== BACE2 – Beta-secretase 2, Homo sapiens ==

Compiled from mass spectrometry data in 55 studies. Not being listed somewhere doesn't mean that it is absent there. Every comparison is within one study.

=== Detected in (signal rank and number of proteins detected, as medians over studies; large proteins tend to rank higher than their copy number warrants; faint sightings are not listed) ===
melanoma cells; #2200 of 7400 (1 study)
blood outgrowth endothelial cells; #2300 of 8300 (1 study)
endothelial colony forming cells; #3000 of 8300 (1 study)
bile duct; #2500 of 4600 (1 study)
liver endothelial cells; #3600 of 8400 (1 study)
sperm; #2800 of 5000 (1 study)
bone marrow mesenchymal stromal cells; #3200 of 5800 (1 study)
valve interstitial cells; #3800 of 7600 (1 study)
liver; #3000 of 4600 (1 study)
K029A cells; #3800 of 6600 (1 study)
MDA-MB-231 cells; #4200 of 7800 (2 studies, 3100 to 5300)
synovial fibroblasts; #3700 of 6000 (1 study)
HUVEC; #4500 of 8500 (3 studies, 3800 to 6400)
cardiac endothelial cells; #4500 of 8400 (1 study)
IMR-90 cells; #4300 of 7500 (1 study)
dermal microvascular endothelial cells; #4200 of 6500 (1 study)
jejunal enteroids; #4300 of 6700 (1 study)
aortic endothelial cells; #4800 of 8600 (1 study)
SW1463 cells; #4900 of 8600 (1 study)
kidney endothelial cells; #4900 of 8500 (1 study)
Huh7 cells; #4200 of 6200 (1 study)
MFM223 and MDA-MB-231 cells; #4600 of 6900 (1 study)
lung endothelial cells; #5100 of 8500 (1 study)
brain endothelial cells; #5100 of 8500 (1 study)
SU.86.86 cells; #5000 of 7900 (1 study)
placenta barrier model; #4800 of 7200 (1 study)
SK-MEL-28 cells; #6300 of 11000 (1 study)
Flp-In T-REx 293 cells; #5600 of 8300 (1 study)
1321N1 cells; #6500 of 11000 (1 study)
HEK293 cells; #5900 of 8800 (4 studies, 4900 to 7000)
MCF7 cells; #6000 of 8900 (1 study)

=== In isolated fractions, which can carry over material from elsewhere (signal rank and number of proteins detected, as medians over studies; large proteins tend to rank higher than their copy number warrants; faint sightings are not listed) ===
HEK293T cells, lysosomes; #480 of 2600 (1 study)
glioblastoma cells, mitochondria-associated membranes; #1500 of 7500 (1 study)
A549 cells, late endosomes (Homo sapiens with Influenza A virus); #2000 of 7200 (1 study)
A549 cells, early endosomes (Homo sapiens with Influenza A virus); #2100 of 7400 (1 study)

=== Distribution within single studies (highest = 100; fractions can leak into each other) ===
central nervous system cancer cell lines 100, pleura cancer cell lines 67, skin cancer cell lines 55, biliary tract cancer cell lines 52, down to liver cancer cell lines 16
SK-BR-3 cells 100, HCC70 cells 100, HCC1569 cells 91, HCC1954 cells 86, down to MCF7 cells 36
SUM149PT cells 100, BT-20 cells 74, HCC1143 cells 67, T47D cells 47, down to CAL-51 cells 22
MDA-MB-468 cells 100, HCC2157 cells 95, MDA-MB-231 cells 69, HCC1937 cells 52, down to SUM185PE cells 28
SK-MEL-3 cells 100, SK-MEL-1 cells 32, G-361 cells 31, SH-4 cells 21, down to A375 cells 4
COG-LL-317 cells 100, KARPAS-45 cells 77, HPB-ALL cells 57, ALL-SIL cells 50, down to COG-LL-394h cells 5
GIN31 cells membranes 100, GIN8 cells membranes 50, GIN28 cells membranes 28
fractions of MDA-MB-231 cells: blebbisomes 100, small extracellular vesicles 82, motile vesicles 63, large extracellular vesicles 49

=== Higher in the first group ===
term vs second trimester gestation — extracellular vesicles isolated from human amniotic fluid — 6.8-fold (n=6)
1% O2 vs 20% O2 for 7 days — primary human coronary artery endothelial cells cultured for 7 days — quantified only in 1% O2 (n=5)
CB039 (24 h) vs DMSO — human HCT-116 colon cancer cells — 2-fold (n=4)
AOX expression in COX6B1 knockout vs COX6B1 knockout — human HEK293 cells — 2.7-fold (n=3)
RSL3 vs vehicle (DMSO) — human HT-1080 fibrosarcoma cells — 1.7-fold (n=3)
erdafitinib-resistant vs parental — human JMSU1 bladder cancer cells — 3.9-fold (n=3)
pitavastatin (24 h) vs DMSO, in BRAF-inhibitor resistant cells — human K029A melanoma cells — 1.4-fold (n=3)
doxycycline-induced EWSR1-FLI1 knockdown vs untreated — human MHH-ES-1 Ewing sarcoma cells with doxycycline-inducible EWSR1-FLI1 shRNA — 2.3-fold (n=3)
tRNALeu(TAA) transfection vs no tRNA, both with 100 nM camptothecin — human TOV-112D ovarian cancer cells treated with transfection reagent — 1.9-fold (n=3)
chloroquine vs untreated — small extracellular vesicles from human triple-negative breast cancer cells — 1.7-fold (n=3)
chloroquine vs untreated, both in MAP1LC3B knockout — small extracellular vesicles from human triple-negative breast cancer cells — 1.6-fold (n=2)
TBXT-inhibiting DARPin D4 vs control DARPin E3_5, both with non-targeting sgRNA — human UM-Chor1 chordoma cells expressing Cas9 — 2-fold (n=3)
TBXT-inhibiting DARPin D4 vs control DARPin E3_5, both with IGFBP3 knockout — human UM-Chor1 chordoma cells expressing Cas9 — 1.6-fold (n=3)

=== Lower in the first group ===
SARS-CoV-2 infection vs mock — primary human brain astrocytes cultured from healthy cortical tissue — 1.5-fold (n=3)
HIV-1 and SARS-CoV-2 co-infection vs mock — primary human brain astrocytes cultured from healthy cortical tissue — 1.9-fold (n=3)
polychromatophilic stage vs late basophilic stage — FACS-sorted erythroid cells from in vitro differentiation of human CD34+ hematopoietic stem and progenitor cells — quantified only in LBaso (n=4)
COX6B1 knockout vs wild type — human HEK293 cells — 3.3-fold (n=3)
ATP5F1B knockout vs wild type — human HEK293 cells — 1.8-fold (n=3)
doxycycline-induced SPG7 E409Q vs uninduced (DMSO) — human HEK cells with inducible His-tagged SPG7 — 1.8-fold (n=5)
replicative senescent vs proliferative — NP-40-insoluble fraction of human IMR90 lung fibroblasts — quantified only in Proliferative (n=4)
replicative senescent vs proliferative, both ATP-supplemented — NP-40-insoluble fraction of human IMR90 lung fibroblasts — quantified only in Proliferative ATP (n=4)
replicative senescent vs proliferative — NP-40-soluble fraction of human IMR90 lung fibroblasts — 1.7-fold (n=4)
replicative senescent vs proliferative, both ATP-supplemented — NP-40-soluble fraction of human IMR90 lung fibroblasts — 1.8-fold (n=4)
Inflachromene (5 days) vs untreated — proliferative early-passage human IMR90 lung fibroblasts — 2.8-fold (n=3)
replicative senescence vs proliferative cells — human IMR90 lung fibroblasts — 1.6-fold (n=4)
replicative senescence vs proliferative — human IMR90 lung fibroblasts — 2-fold (n=4)
replicative senescence vs proliferative, both treated with 8 uM Bortezomib for 4 h — human IMR90 lung fibroblasts — 1.6-fold (n=4)
chronic BRAF-inhibitor resistant vs parental, both DMSO-treated — human K029A melanoma cells — 1.8-fold (n=3)
pitavastatin plus GGPP vs pitavastatin alone, in BRAF-inhibitor resistant cells — human K029A melanoma cells — 1.6-fold (n=3)
LNCaP prostate cancer cells vs benign RWPE-1 cells, both in MEM — human LNCaP prostate cancer cells vs human RWPE-1 benign prostate epithelial cells — quantified only in RWPE-1 MEM (n=3)
IFN-γ (48 h) vs no IFN-γ, both with negative control siRNA — human NCI-H1944 lung adenocarcinoma cells — 1.3-fold (n=3)
IFN-γ (24 h) vs no IFN-γ, both with PTP4A1 siRNA — human NCI-H1944 lung adenocarcinoma cells — 1.3-fold (n=3)
48 h after enzymatic dissociation vs undissociated monolayer — human induced pluripotent stem cell-derived retinal pigment epithelium monolayers — 1.4-fold (n=3)
10 µM TBBPA vs DMSO (8 days) — in vitro differentiated human SGBS adipocytes — quantified only in DMSO 8 days (n=4)
SW620 vs SW480 cells — human SW620 colorectal adenocarcinoma cells vs human SW480 colorectal adenocarcinoma cells — 1.5-fold (n=3)
temozolomide for 3 days vs untreated — human U251 glioblastoma cells under continuous temozolomide treatment — 1.7-fold (n=5)
temozolomide for 6 days vs untreated — human U251 glioblastoma cells under continuous temozolomide treatment — 1.7-fold (n=5)
temozolomide for 13 days vs untreated — human U251 glioblastoma cells under continuous temozolomide treatment — 1.7-fold (n=5)

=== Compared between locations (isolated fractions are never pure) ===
blood outgrowth endothelial cells vs umbilical vein endothelial cells, both untreated — Homo sapiens — 3.4-fold higher (n=3)
immortalized HCMEC/D3 cells vs primary HBMVEC — Homo sapiens — 22-fold lower (n=3)
ductal organoids vs exocrine tissue — Homo sapiens — quantified only in Ductal organoids (n=2)

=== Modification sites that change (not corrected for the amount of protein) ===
S510 phosphorylation (Q9Y5Z0): 10% serum (10 min) vs untreated — human DLD-1 cells — 26-fold higher (n=4)